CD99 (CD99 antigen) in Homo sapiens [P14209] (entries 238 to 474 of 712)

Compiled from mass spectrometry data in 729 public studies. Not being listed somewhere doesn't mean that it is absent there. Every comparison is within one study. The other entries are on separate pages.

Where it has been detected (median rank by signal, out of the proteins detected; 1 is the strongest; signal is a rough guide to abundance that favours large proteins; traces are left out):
* MD55A3 cells	rank 2600 of 7700 (1 study)
* iPSC-derived neural cells	rank 2700 of 8300 (1 study)
* MIA PaCa-2 cells	rank 2100 of 5200 (7 studies, 850 to 3900)
* white matter	rank 1500 of 2500 (2 studies, 730 to 2200)
* prostate cancer organoids	rank 2500 of 7100 (1 study)
* right atrium	rank 2200 of 5200 (2 studies, 1800 to 2500)
* bone marrow leukemic blasts	rank 1400 of 2200 (1 study)
* occipital artery	rank 1900 of 4200 (1 study)
* NLF cells	rank 1800 of 3600 (1 study)
* fibroblastic foci	rank 1600 of 2700 (1 study)
* SET-2 cells	rank 2300 of 5900 (1 study)
* left ventricle	rank 2200 of 5000 (5 studies, 1700 to 2200)
* dental pulp stem cells	rank 2000 of 4400 (1 study)
* colon goblet cells	rank 2500 of 6800 (1 study)
* GAMG cells	rank 2600 of 7000 (2 studies, 2300 to 2800)
* SK-N-BE(2) cells	rank 2300 of 5600 (1 study)
* olfactory mucosa	rank 1800 of 3300 (1 study)
* monocyte-derived mature dendritic cells	rank 1900 of 3900 (1 study)
* AML blasts	rank 2200 of 5000 (1 study)
* stem cell-derived cardiomyocyte aggregates	rank 2000 of 4000 (1 study)
* ML-2 cells	rank 2400 of 5800 (1 study)
* SW1990 cells	rank 2600 of 7000 (1 study)
* VCaP cells	rank 2500 of 6300 (2 studies, 2400 to 2600)
* 1BR3-hTERT cells	rank 2700 of 7400 (1 study)
* intestinal organoid monolayers (Homo sapiens with microbial community)	rank 2500 of 6300 (1 study)
* microglia	rank 2700 of 7200 (1 study)
* H441 cells	rank 2300 of 5500 (2 studies, 800 to 3800)
* exocrine pancreas	rank 2400 of 5800 (2 studies, 1700 to 3100)
* Mono-Mac-6 cells	rank 2400 of 6000 (1 study)
* glioma stem cells	rank 2600 of 7000 (3 studies, 2500 to 3300)
* trophoblast stem cells	rank 2300 of 5200 (2 studies, 2100 to 2500)
* monocytes	rank 1900 of 3400 (2 studies, 1700 to 2000)
* QBI-293 cells	rank 2600 of 7000 (1 study)
* SW480 cells	rank 2700 of 7500 (4 studies, 870 to 3500)
* SW1463 cells	rank 2900 of 8600 (1 study)
* monocyte-derived mature dendritic cells (Homo sapiens with Human alphaherpesvirus 1)	rank 2000 of 3900 (1 study)
* monocyte-derived mature dendritic cells (Homo sapiens with Human alphaherpesvirus 2)	rank 2000 of 3900 (1 study)
* cultured adipocytes	rank 2500 of 6000 (1 study)
* LPS141 cells	rank 2600 of 6600 (1 study)
* foreskin fibroblasts	rank 1800 of 3000 (3 studies, 690 to 3200)
* WM-266-4 cells	rank 1600 of 2500 (1 study)
* LOUCY cells	rank 2000 of 3600 (1 study)
* T47D cells	rank 1800 of 3000 (2 studies, 1300 to 2300)
* PLB-985 cells	rank 2500 of 5900 (1 study)
* 143B cells	rank 2200 of 4500 (1 study)
* lung tumor	rank 2100 of 4100 (4 studies, 1800 to 3300)
* kidney	rank 2200 of 4500 (1 study)
* EOL-1 cells	rank 2500 of 5900 (1 study)
* RS4;11 cells	rank 2500 of 5800 (1 study)
* SH-SY5Y cells	rank 3100 of 8400 (4 studies, 2000 to 5200)
* A549 cells	rank 2800 of 6900 (17 studies, middle half 1400 to 3800)
* pancreas	rank 2700 of 6200 (3 studies, 1500 to 4000)
* mature monocyte-derived dendritic cells	rank 2100 of 3800 (1 study)
* U1 cells (Homo sapiens with Human immunodeficiency virus 1)	rank 2700 of 6400 (1 study)
* Huh7 cells	rank 2900 of 7200 (7 studies, 780 to 5200)
* lung adenocarcinoma cells	rank 2900 of 7100 (2 studies, 2600 to 3100)
* trophectoderm stem cells	rank 1900 of 3000 (1 study)
* pancreatic duct-like organoids	rank 2400 of 5200 (2 studies, 1800 to 3100)
* hepatocytes	rank 2400 of 4800 (2 studies, 2100 to 2600)
* skeletal muscle	rank 2100 of 3900 (2 studies, 1700 to 2600)
* bone marrow stromal stem cells	rank 2100 of 3700 (1 study)
* A549 cells (Homo sapiens with Severe acute respiratory syndrome coronavirus 2)	rank 2500 of 5500 (2 studies, 1300 to 3800)
* SK-MEL-2 cells	rank 2800 of 6600 (1 study)
* pancreatic stellate cells	rank 2200 of 4200 (1 study)
* paraganglioma	rank 2000 of 3500 (1 study)
* SK-N-BE(2) cells (Homo sapiens with Human alphaherpesvirus 3)	rank 2600 of 5600 (1 study)
* activated CD4+ T cells	rank 2000 of 3400 (1 study)
* MV4-11 cells	rank 2700 of 6000 (5 studies, 1400 to 3900)
* myocardium	rank 2700 of 6000 (1 study)
* MOLT-16 cells	rank 2000 of 3400 (1 study)
* liver spheroids	rank 2700 of 5900 (1 study)
* SUM159PT cells	rank 2800 of 6400 (2 studies, 1500 to 4100)
* LGG275 astrocytoma cells	rank 2600 of 5300 (1 study)
* circulating osteoprogenitor cells	rank 1900 of 2900 (1 study)
* AMO-1 cells	rank 2600 of 5300 (1 study)
* N/TERT keratinocytes	rank 2400 of 4700 (1 study)
* HT-1080 cells	rank 2500 of 5000 (5 studies, 860 to 4900)
* articular chondrocytes	rank 2200 of 4000 (2 studies, 88 to 4400)
* brain microvascular endothelial cells	rank 2600 of 5100 (4 studies, 1000 to 2800)
* differentiated neural progenitor cells	rank 2800 of 5900 (1 study)
* SK-HEP-1 cells	rank 2200 of 3600 (1 study)
* MOLM-13 cells	rank 3100 of 7600 (2 studies, 2700 to 3600)
* MM6 cells	rank 2800 of 5900 (1 study)
* SK-MEL-28 cells	rank 3800 of 11000 (1 study)
* mature monocyte-derived dendritic cells (Homo sapiens with human herpesvirus 1)	rank 2200 of 3800 (1 study)
* HEK293 Flp-In cells	rank 3300 of 8400 (1 study)
* CD4+ T cells	rank 3200 of 7700 (2 studies, 1200 to 5200)
* esophagus	rank 2900 of 6000 (1 study)
* THP-1 cells (Homo sapiens with Semliki Forest virus)	rank 2600 of 4900 (1 study)
* Caco-2 cells	rank 2500 of 4700 (4 studies, 1000 to 4700)
* BLM cells	rank 3300 of 7700 (1 study)
* HL-60 cells	rank 2800 of 5500 (2 studies, 2700 to 2800)
* NB1 cells	rank 3400 of 8300 (2 studies, 2700 to 4100)
* AGS cells	rank 2700 of 5300 (3 studies, 2500 to 3400)
* CD34+ bone marrow cells	rank 2400 of 4100 (1 study)
* HCT116 cells	rank 2900 of 5700 (8 studies, middle half 2200 to 3300)
* A-498 cells	rank 2800 of 5300 (2 studies, 2100 to 3500)
* induced regulatory T cells	rank 2300 of 3500 (1 study)
* SQ20B cells	rank 2200 of 3200 (1 study)
* Huh7 cells (Homo sapiens with Severe acute respiratory syndrome coronavirus 2)	rank 2500 of 4200 (1 study)
* intestinal epithelial cell monolayers	rank 2900 of 5500 (1 study)
* neural progenitor cells	rank 3300 of 7300 (3 studies, 550 to 4300)
* cerebral cortex	rank 2900 of 5600 (3 studies, 2400 to 3600)
* C3A cells	rank 2300 of 3400 (1 study)
* iPSC-derived macrophages	rank 3100 of 6400 (2 studies, 2400 to 3900)
* HFFF-TERT fibroblasts (Homo sapiens with Human betaherpesvirus 5)	rank 3300 of 7000 (2 studies, 2300 to 4200)
* U-87 MG cells	rank 2700 of 4900 (2 studies, 1500 to 4000)
* prostate cancer cells	rank 3600 of 8400 (2 studies, 3100 to 4100)
* placenta barrier model	rank 3300 of 7000 (1 study)
* intestinal organoid monolayers	rank 3100 of 6300 (1 study)
* MRC-5 cells	rank 2700 of 4700 (2 studies, 1500 to 3900)
* CaOV3 cells	rank 2800 of 5000 (1 study)
* ECRF24 cells	rank 2300 of 3300 (1 study)
* peripheral blood AML blasts	rank 3000 of 5500 (1 study)
* EA.hy926 cells	rank 3600 of 7900 (2 studies, 2800 to 4300)
* fibroblasts (Homo sapiens with Human betaherpesvirus 5)	rank 3300 of 6900 (1 study)
* Caco-2 cells (Homo sapiens with Severe acute respiratory syndrome coronavirus 2)	rank 2900 of 5200 (1 study)
* RPTEC/TERT1 cells	rank 2500 of 4000 (1 study)
* SIG-M5 cells	rank 3100 of 5800 (1 study)
* HPAF-II cells	rank 2800 of 4900 (1 study)
* K562 cells	rank 3500 of 7500 (4 studies, 2000 to 4600)
* metastatic pancreatic ductal adenocarcinoma tumor	rank 3400 of 7000 (1 study)
* adrenal gland	rank 2500 of 3600 (1 study)
* Flp-In 293 cells	rank 3600 of 7700 (1 study)
* A549 cells (Homo sapiens with Influenza A virus)	rank 2800 of 4600 (1 study)
* proximal tubular epithelial cells	rank 3300 of 6400 (1 study)
* HAP1 cells	rank 3500 of 7100 (7 studies, 710 to 5000)
* SK-OV-3 cells	rank 2900 of 4900 (2 studies, 2800 to 3000)
* cerebellum	rank 2600 of 3700 (1 study)
* transplanted colon organoids	rank 2900 of 4700 (1 study)
* DKFZ-BT66 cells	rank 3200 of 5700 (1 study)
* dermal microvascular endothelial cells	rank 3400 of 6500 (1 study)
* cultured cancer cells	rank 3900 of 8300 (1 study)
* SCC13 cells	rank 2800 of 4400 (1 study)
* midbrain organoids	rank 3400 of 6300 (1 study)
* peripheral blood leukemia cells	rank 3200 of 5600 (3 studies, 2500 to 3700)
* kidney cortex	rank 2900 of 4600 (2 studies, 2100 to 3700)
* hTERT RPE-1 cells	rank 3800 of 7800 (2 studies, 3000 to 4500)
* liver metastasis	rank 3600 of 7000 (1 study)
* tonsil	rank 3000 of 5000 (1 study)
* cortical organoids	rank 3200 of 5500 (2 studies, 2200 to 4200)
* MDA-MB-231 cells	rank 3100 of 5100 (7 studies, 1800 to 5600)
* renal proximal tubular epithelial cells (Homo sapiens with BK polyomavirus)	rank 3500 of 6400 (1 study)
* KBM-7 cells	rank 3800 of 7500 (1 study)
* fibroblasts (Homo sapiens with human cytomegalovirus)	rank 3600 of 6600 (1 study)
* tumor	rank 3500 of 6200 (1 study)
* renal proximal tubular epithelial cells	rank 3600 of 6400 (1 study)
* TT cells	rank 4000 of 8100 (1 study)
* embryoid bodies	rank 4300 of 9000 (1 study)
* ARPE-19 cells	rank 3700 of 6600 (2 studies, 3200 to 4200)
* substantia nigra	rank 3300 of 5200 (1 study)
* tumor pericytes	rank 3400 of 5600 (1 study)
* A549 cells (Homo sapiens with Human adenovirus C serotype 5)	rank 3500 of 5600 (1 study)
* PANC-1 cells	rank 4100 of 7800 (3 studies, 1800 to 4400)
* 22Rv1 cells	rank 3300 of 5100 (1 study)
* hippocampus	rank 3200 of 4800 (1 study)
* Capan-2 cells	rank 3300 of 4900 (1 study)
* SK-MEL-239 cells	rank 3300 of 4700 (1 study)
* mesangial cells	rank 4000 of 6800 (1 study)
* pancreatic stroma	rank 3600 of 5300 (1 study)
* OVCAR-8 cells	rank 3800 of 6000 (1 study)
* iPSC-derived neuronal cells	rank 4300 of 7600 (1 study)
* induced pluripotent stem cells	rank 4400 of 7900 (4 studies, 2500 to 5300)
* OV231 cells	rank 4200 of 7200 (1 study)
* kidney tubular epithelial cells	rank 4800 of 9200 (1 study)
* LM3 cells	rank 3700 of 5300 (1 study)
* OECM-1 cells	rank 4100 of 6700 (1 study)
* pericytes (Homo sapiens with Human immunodeficiency virus 1 with Severe acute respiratory syndrome coronavirus 2)	rank 4100 of 6500 (1 study)
* WM239A cells	rank 4300 of 7200 (1 study)
* medulloblastoma	rank 4400 of 7200 (1 study)
* TEX cells	rank 4300 of 6800 (1 study)
* N/TERT-1 keratinocytes	rank 4300 of 6900 (1 study)
* MRC-5 cells (Homo sapiens with Simian adenovirus Y25 with Severe acute respiratory syndrome coronavirus 2)	rank 4100 of 5900 (1 study)
* AsPC-1 cells	rank 4400 of 6700 (1 study)
* T-REx-293 cells	rank 5100 of 8900 (1 study)
* pancreatic neuroendocrine neoplasm	rank 4600 of 7000 (1 study)
* pericytes	rank 4400 of 6500 (1 study)
* embryonic stem cells	rank 5300 of 9300 (2 studies, 5300 to 5400)
* breast	rank 4500 of 6600 (2 studies, 4000 to 5000)
* SNU-423 cells	rank 4500 of 6600 (1 study)
* synovial membrane	rank 4700 of 7000 (1 study)
* Hep3B2.1-7 cells	rank 4600 of 6600 (1 study)
* gastric cancer cell lines	rank 5000 of 7500 (1 study)
* MCF7 and T47D cells	rank 5100 of 7400 (1 study)
* NCI-H929 cells	rank 5500 of 8500 (1 study)
* SW620 cells	rank 5400 of 7900 (1 study)
* valve interstitial cells	rank 5300 of 7600 (1 study)
* LS180 cells	rank 7000 of 11000 (1 study)
* 1321N1 cells	rank 7400 of 11000 (1 study)

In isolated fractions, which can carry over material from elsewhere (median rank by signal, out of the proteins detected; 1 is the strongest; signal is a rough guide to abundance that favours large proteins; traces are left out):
* TOM-1 cells, cell surface	rank 24 of 2300 (1 study)
* RS4;11 cells, cell surface	rank 28 of 2600 (1 study)
* ARPE-19 cells, early endosomes	rank 45 of 2600 (1 study)
* B-ALL cell lines, cell surface	rank 30 of 750 (1 study)
* pancreatic stellate cells, cell surface	rank 46 of 1800 (1 study)
* NLF cells, plasma membrane	rank 81 of 4300 (1 study)
* REH cells, cell surface	rank 65 of 2300 (1 study)
* MIA PaCa-2 cells, cell surface	rank 51 of 1300 (1 study)
* SEM cells, cell surface	rank 78 of 2400 (1 study)
* T128 cells, cell surface	rank 86 of 2800 (1 study)
* SH-SY5Y cells, plasma membrane	rank 120 of 4600 (1 study)
* SUP-B15 cells, cell surface	rank 91 of 2300 (1 study)
* KOPN-8 cells, cell surface	rank 92 of 2100 (1 study)
* ARPE-19 cells, extracellular vesicles	rank 83 of 1700 (1 study)
* ARPE-19 cells, late endosomes	rank 100 of 2400 (1 study)
* PANC-1 cells, cell surface	rank 85 of 1400 (1 study)
* Jurkat cells, extracellular vesicles	rank 160 of 4600 (1 study)
* RPMI 8226 cells, cell surface	rank 140 of 2900 (2 studies, 130 to 140)
* kidney organoids, cell surface	rank 48 of 350 (1 study)
* vascular smooth muscle cells, extracellular vesicles	rank 160 of 3900 (1 study)
* iPSC-derived astrocytes, extracellular vesicles	rank 180 of 3600 (1 study)
* BV-173 cells, cell surface	rank 160 of 2500 (1 study)
* AGS cells, extracellular vesicles (Homo sapiens with Helicobacter pylori)	rank 130 of 1600 (1 study)
* neuroblastoma xenograft, plasma membrane	rank 220 of 4300 (1 study)
* cerebrospinal fluid, depleted of abundant proteins	rank 140 of 1500 (2 studies, 120 to 150)
* AGS cells, extracellular vesicles	rank 140 of 1400 (1 study)
* N/TERT keratinocytes, cell surface	rank 200 of 2800 (1 study)
* iPSC-derived astrocytes, extracellular vesicles (Homo sapiens with JC polyomavirus)	rank 230 of 3600 (1 study)
* cardiac progenitor cells, extracellular vesicles	rank 120 of 880 (1 study)
* HFFF-TERT fibroblasts, cell surface	rank 170 of 1900 (2 studies, 150 to 180)
* OVCAR-8 cells, cell surface	rank 140 of 1300 (1 study)
* ARH-77 cells, cell surface	rank 200 of 2500 (1 study)
* SK-N-AS cells, plasma membrane	rank 290 of 4400 (1 study)
* EBV B lymphoblastoid cells, cell surface	rank 230 of 2700 (1 study)
* regulatory T cells, extracellular vesicles	rank 130 of 840 (1 study)
* THP-1 cells, cell surface	rank 110 of 540 (1 study)
* BJAB cells, cell surface	rank 150 of 940 (1 study)
* myeloma cell lines, cell surface	rank 140 of 850 (1 study)
* fibroblasts, mitochondria	rank 250 of 2300 (1 study)
* HEK293F cells, microsomes	rank 330 of 3500 (1 study)
* L363 cells, cell surface	rank 300 of 3000 (1 study)
* pancreatic cancer cell lines, cell surface	rank 340 of 3600 (1 study)
* K562 cells, mitochondria insoluble fraction	rank 300 of 2700 (1 study)
* MCF10A cells, extracellular vesicles	rank 210 of 1000 (1 study)
* apoptotic bodies, extracellular vesicles	rank 320 of 2200 (1 study)
* natural killer cells, extracellular vesicles	rank 190 of 700 (1 study)
* OMM2.5 cells, extracellular vesicles	rank 290 of 1600 (1 study)
* BEL-1 cells, cell surface	rank 370 of 2300 (1 study)